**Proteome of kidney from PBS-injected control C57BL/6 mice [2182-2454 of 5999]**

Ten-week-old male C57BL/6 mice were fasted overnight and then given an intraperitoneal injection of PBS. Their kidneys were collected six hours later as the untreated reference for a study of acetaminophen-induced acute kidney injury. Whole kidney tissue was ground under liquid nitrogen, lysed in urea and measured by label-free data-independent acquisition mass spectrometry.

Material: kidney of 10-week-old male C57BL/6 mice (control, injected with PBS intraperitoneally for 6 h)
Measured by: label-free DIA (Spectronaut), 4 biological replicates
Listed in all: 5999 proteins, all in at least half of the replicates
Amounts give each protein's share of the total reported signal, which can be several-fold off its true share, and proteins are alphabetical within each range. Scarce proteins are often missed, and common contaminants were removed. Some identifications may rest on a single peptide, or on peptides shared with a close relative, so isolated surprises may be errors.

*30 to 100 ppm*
Gene	Protein
Ano6	Anoctamin-6
Apex1	DNA repair nuclease/redox regulator APEX1
Arfgef1	Brefeldin A-inhibited guanine nucleotide-exchange protein 1
Arl6	ADP-ribosylation factor-like protein 6
Atp2b1	Plasma membrane calcium-transporting ATPase 1
Aurkaip1	Small ribosomal subunit protein mS38
Bst1	ADP-ribosyl cyclase/cyclic ADP-ribose hydrolase 2
Cadm4	Cell adhesion molecule 4
Chmp2b	Charged multivesicular body protein 2b
Cmc2	COX assembly mitochondrial protein 2 homolog
Col1a2	Collagen alpha-2(I) chain
Csnk2b	Casein kinase II subunit beta
Dennd10	DENN domain-containing protein 10
Dkc1	H/ACA ribonucleoprotein complex subunit DKC1
Dpt	Dermatopontin
Dync1li2	Cytoplasmic dynein 1 light intermediate chain 2
Eif5b	Eukaryotic translation initiation factor 5B
Enpp1	Ectonucleotide pyrophosphatase/phosphodiesterase family member 1
Enpp3	Ectonucleotide pyrophosphatase/phosphodiesterase family member 3
Entpd1	Ectonucleoside triphosphate diphosphohydrolase 1
Hibadh	3-hydroxyisobutyrate dehydrogenase, mitochondrial
Hook3	Protein Hook homolog 3
Hspa12b	Heat shock 70 kDa protein 12B
Huwe1	E3 ubiquitin-protein ligase HUWE1
Klc2	Kinesin light chain 2
Lonp2	Lon protease homolog 2, peroxisomal
Mapk14	Mitogen-activated protein kinase 14
Mgat4c	Alpha-1,3-mannosyl-glycoprotein 4-beta-N-acetylglucosaminyltransferase C
Mmab	Corrinoid adenosyltransferase MMAB
Mrpl2	Large ribosomal subunit protein uL2m
Mrps5	Small ribosomal subunit protein uS5m
Mtrex	Exosome RNA helicase MTR4
Ndufab1	Acyl carrier protein, mitochondrial
Nenf	Neudesin
Pm20d1	N-fatty-acyl-amino acid synthase/hydrolase PM20D1
Ppil1	Peptidyl-prolyl cis-trans isomerase-like 1
Ppl	Periplakin
Ppox	Protoporphyrinogen oxidase
Psmb3	Proteasome subunit beta type-3
Qsox1	Sulfhydryl oxidase 1
Rabggta	Geranylgeranyl transferase type-2 subunit alpha
Rfk	Riboflavin kinase
Safb	Scaffold attachment factor B1
Scaf8	SR-related and CTD-associated factor 8
Sec61a2	Protein transport protein Sec61 subunit alpha isoform 2
Sgpp1	Sphingosine-1-phosphate phosphatase 1
Snx18	Sorting nexin-18
Sorbs1	Sorbin and SH3 domain-containing protein 1
Sorl1	Sortilin-related receptor
Sp100	Nuclear autoantigen Sp-100
Srp68	Signal recognition particle subunit SRP68
Stx4	Syntaxin-4
Supt16h	FACT complex subunit SPT16
Tapbp	Tapasin
Tjp2	Tight junction protein 2
Tmem135	Transmembrane protein 135
Tomm34	Mitochondrial import receptor subunit TOM34
Trip6	Thyroid receptor-interacting protein 6
Ttll12	Tubulin--tyrosine ligase-like protein 12
Ube2z	Ubiquitin-conjugating enzyme E2 Z
Ubn1	Ubinuclein-1
Wars2	Tryptophan--tRNA ligase, mitochondrial

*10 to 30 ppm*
Symbol	Protein
Abca3	Phospholipid-transporting ATPase ABCA3
Abcd2	ATP-binding cassette sub-family D member 2
Acbd3	Golgi resident protein GCP60
Acin1	Apoptotic chromatin condensation inducer in the nucleus
Acnat2	Acyl-coenzyme A amino acid N-acyltransferase 2
Afdn	Afadin
Agfg1	Arf-GAP domain and FG repeat-containing protein 1
Ago1	Protein argonaute-1
Ahcyl1	S-adenosylhomocysteine hydrolase-like protein 1
Aimp2	Aminoacyl tRNA synthase complex-interacting multifunctional protein 2
Aip	AH receptor-interacting protein
Anks4b	Ankyrin repeat and SAM domain-containing protein 4B
App	Amyloid-beta precursor protein
Arhgef12	Rho guanine nucleotide exchange factor 12
Arpin	Arpin
Atpaf1	ATP synthase mitochondrial F1 complex assembly factor 1
Atpaf2	ATP synthase mitochondrial F1 complex assembly factor 2
Bcl7c/Bcl7b/Bcl7a	B-cell CLL/lymphoma 7 protein family member C
Ca5a	Carbonic anhydrase 5A, mitochondrial
Camk2g	Calcium/calmodulin-dependent protein kinase type II subunit gamma
Card19	Caspase recruitment domain-containing protein 19
Cavin2	Caveolae-associated protein 2
Cbr4	3-oxoacyl-[acyl-carrier-protein] reductase
Cdc42bpg	Serine/threonine-protein kinase MRCK gamma
Cdh2	Cadherin-2
Cdk9	Cyclin-dependent kinase 9
Ceacam2	Cell adhesion molecule CEACAM2
Chid1	Chitinase domain-containing protein 1
Coa7	Cytochrome c oxidase assembly factor 7
Col12a1	Collagen alpha-1(XII) chain
Commd1	COMM domain-containing protein 1
Commd2	COMM domain-containing protein 2
Commd3	COMM domain-containing protein 3
Coq10b	Coenzyme Q-binding protein COQ10 homolog B, mitochondrial
Cox15	Heme A synthase COX15
Crym	Ketimine reductase mu-crystallin
Cryzl1	Quinone oxidoreductase-like protein 1
Csnk1a1	Casein kinase I isoform alpha
Ctps1	CTP synthase 1
Cul5	Cullin-5
Cyp2c23	Cytochrome P450 2C44
D3Ertd751e	UPF0462 protein C4orf33 homolog
Dctn5	Dynactin subunit 5
Ddx21	Nucleolar RNA helicase 2
Dgat1	Diacylglycerol O-acyltransferase 1
Diaph1	Protein diaphanous homolog 1
Dmac2l	ATP synthase subunit s, mitochondrial
Dpm3	Dolichol-phosphate mannosyltransferase subunit 3
Drg1	Developmentally-regulated GTP-binding protein 1
Dysf	Dysferlin
Efemp1	EGF-containing fibulin-like extracellular matrix protein 1
Efhd1	EF-hand domain-containing protein D1
Eif2a	Eukaryotic translation initiation factor 2A
Eif4g3	Eukaryotic translation initiation factor 4 gamma 3
Eml1	Echinoderm microtubule-associated protein-like 1
Eppk1	Epiplakin
Ergic1	Endoplasmic reticulum-Golgi intermediate compartment protein 1
Exoc2	Exocyst complex component 2
Exoc8	Exocyst complex component 8
Fam210b	Protein FAM210B, mitochondrial
Fcer1g	High affinity immunoglobulin epsilon receptor subunit gamma
Flot2	Flotillin-2
Fnta	Protein farnesyltransferase/geranylgeranyltransferase type-1 subunit alpha
Fuca1	Tissue alpha-L-fucosidase
Fxn	Frataxin, mitochondrial
Gak	Cyclin-G-associated kinase
Gapvd1	GTPase-activating protein and VPS9 domain-containing protein 1
Gfpt1	Glutamine--fructose-6-phosphate aminotransferase [isomerizing] 1
Glyr1	Cytokine-like nuclear factor N-PAC
Gmds	GDP-mannose 4,6 dehydratase
Gnpat	Dihydroxyacetone phosphate acyltransferase
Gucy1b1	Guanylate cyclase soluble subunit beta-1
H2bc21/H2bc26/H2bu2	Histone H2B type 2-E
Hgs	Hepatocyte growth factor-regulated tyrosine kinase substrate
Hnrnpll	Heterogeneous nuclear ribonucleoprotein L-like
Htatip2	Protein HTATIP2
Htra2	Serine protease HTRA2, mitochondrial
Iah1	Isoamyl acetate-hydrolyzing esterase 1 homolog
Icam1	Intercellular adhesion molecule 1
Idi1	Isopentenyl-diphosphate Delta-isomerase 1
Ifi204	Interferon-activable protein 204
Ifi35	Interferon-induced 35 kDa protein homolog
Ift122	Intraflagellar transport protein 122 homolog
Igkv5-48	Immunoglobulin kappa variable 5-48
Isca1	Iron-sulfur cluster assembly 1 homolog, mitochondrial
Isg15	Ubiquitin-like protein ISG15
Itih5	Inter-alpha-trypsin inhibitor heavy chain H5
Itprid2	Protein ITPRID2
Kalrn	Kalirin
Kif21a	Kinesin-like protein KIF21A
Lgals3	Galectin-3
Lims2	LIM and senescent cell antigen-like-containing domain protein 2
Lmf1	Lipase maturation factor 1
Maip1	m-AAA protease-interacting protein 1, mitochondrial
Map2k4	Dual specificity mitogen-activated protein kinase kinase 4
Map4	Microtubule-associated protein 4
Mapk1	Mitogen-activated protein kinase 1
Mapre2	Microtubule-associated protein RP/EB family member 2
Mcat	Malonyl-CoA-acyl carrier protein transacylase, mitochondrial
Mindy1	Ubiquitin carboxyl-terminal hydrolase MINDY-1
Mrpl1	Large ribosomal subunit protein uL1m
Mrpl11	Large ribosomal subunit protein uL11m
Mrpl24	Large ribosomal subunit protein uL24m
Mrpl28	Large ribosomal subunit protein bL28m
Mrpl34	Large ribosomal subunit protein bL34m
Mrpl38	Large ribosomal subunit protein mL38
Mrpl39	Large ribosomal subunit protein mL39
Mrpl49	Large ribosomal subunit protein mL49
Mrps21	Small ribosomal subunit protein bS21m
Mrps26	Small ribosomal subunit protein mS26
Mrps9	Small ribosomal subunit protein uS9m
Mthfs	5-formyltetrahydrofolate cyclo-ligase
Myof	Myoferlin
Nat2	Arylamine N-acetyltransferase 2
Nek7	Serine/threonine-protein kinase Nek7
Nfib	Nuclear factor 1 B-type
Niban1	Protein Niban 1
Nisch	Nischarin
Npnt	Nephronectin
Nptn	Neuroplastin
Nrdc	Nardilysin
Nsun2	RNA cytosine C(5)-methyltransferase NSUN2
Nubpl	Iron-sulfur cluster transfer protein NUBPL
Nucb2	Nucleobindin-2
Nup133	Nuclear pore complex protein Nup133
Osbpl1a	Oxysterol-binding protein-related protein 1
Oxa1l	Mitochondrial inner membrane protein OXA1L
Oxsm	3-oxoacyl-[acyl-carrier-protein] synthase, mitochondrial
P01660	Ig kappa chain V-III region PC 3741/TEPC 111
P01786	Ig heavy chain V region MOPC 47A
Paip1	Polyadenylate-binding protein-interacting protein 1
Pdlim2	PDZ and LIM domain protein 2
Pds5a	Sister chromatid cohesion protein PDS5 homolog A
Pea15	Astrocytic phosphoprotein PEA-15
Pef1	Peflin
Pfdn6	Prefoldin subunit 6
Pgrmc1	Membrane-associated progesterone receptor component 1
Pi4ka	Phosphatidylinositol 4-kinase alpha
Piezo2	Piezo-type mechanosensitive ion channel component 2
Plcd1	1-phosphatidylinositol 4,5-bisphosphate phosphodiesterase delta-1
Pnpla6	Patatin-like phospholipase domain-containing protein 6
Pnpla8	Calcium-independent phospholipase A2-gamma
Ppfibp1	Liprin-beta-1
Ppm1b	Protein phosphatase 1B
Prkaa1	5'-AMP-activated protein kinase catalytic subunit alpha-1
Prmt1	Protein arginine N-methyltransferase 1
Prune1	Exopolyphosphatase PRUNE1
Psat1	Phosphoserine aminotransferase
Psmb10	Proteasome subunit beta type-10
Ptk2	Focal adhesion kinase 1
Ptpn23	Tyrosine-protein phosphatase non-receptor type 23
Ptrh2	Peptidyl-tRNA hydrolase 2, mitochondrial
Q8WUR0	Protein C19orf12 homolog
Rab17	Ras-related protein Rab-17
Rab34	Ras-related protein Rab-34
Rabgap1	Rab GTPase-activating protein 1
Rai14	Ankycorbin
Ralgapb	Ral GTPase-activating protein subunit beta
Rangap1	Ran GTPase-activating protein 1
Rbm8a	RNA-binding protein 8A
Rbpms2	RNA-binding protein with multiple splicing 2
Rpl19	Large ribosomal subunit protein eL19
Rwdd1	RWD domain-containing protein 1
Scamp1	Secretory carrier-associated membrane protein 1
Scamp5	Secretory carrier-associated membrane protein 5
Scgb1a1	Uteroglobin
Sdf2	Stromal cell-derived factor 2
Sec63	Translocation protein SEC63 homolog
Selenbp2	Selenium-binding protein 2
Septin4	Septin-4
Serpina3m	Serine protease inhibitor A3M
Sfn	14-3-3 protein sigma
Slc12a9	Solute carrier family 12 member 9
Slc19a1	Reduced folate transporter
Slc25a33	Solute carrier family 25 member 33
Slc27a4	Long-chain fatty acid transport protein 4
Slk	STE20-like serine/threonine-protein kinase
Snap29	Synaptosomal-associated protein 29
Snrpf	Small nuclear ribonucleoprotein F
Snx7	Sorting nexin-7
Spcs2	Signal peptidase complex subunit 2
Srsf4	Serine/arginine-rich splicing factor 4
St8sia1	Alpha-N-acetylneuraminide alpha-2,8-sialyltransferase
Sugt1	Protein SGT1 homolog
Syne2	Nesprin-2
Tanc2	Protein TANC2
Tial1	Nucleolysin TIAR
Timp3	Metalloproteinase inhibitor 3
Tmco1	Calcium load-activated calcium channel
Tnks1bp1	182 kDa tankyrase-1-binding protein
Tns3	Tensin-3
Top1	DNA topoisomerase 1
Tpp2	Tripeptidyl-peptidase 2
Trappc3	Trafficking protein particle complex subunit 3
Treh	Trehalase
Tsn	Translin
Ube3a	Ubiquitin-protein ligase E3A
Ubfd1	Ubiquitin domain-containing protein UBFD1
Uchl5	Ubiquitin carboxyl-terminal hydrolase isozyme L5
Uck1	Uridine-cytidine kinase 1
Ush1c	Harmonin
Usp47	Ubiquitin carboxyl-terminal hydrolase 47
Usp7	Ubiquitin carboxyl-terminal hydrolase 7
Vps35l	VPS35 endosomal protein-sorting factor-like
Vps36	Vacuolar protein-sorting-associated protein 36
Vwf	von Willebrand factor
Washc3	WASH complex subunit 3
Washc5	WASH complex subunit 5
Xpnpep2	Xaa-Pro aminopeptidase 2
Xrcc5	X-ray repair cross-complementing protein 5
Zmpste24	CAAX prenyl protease 1 homolog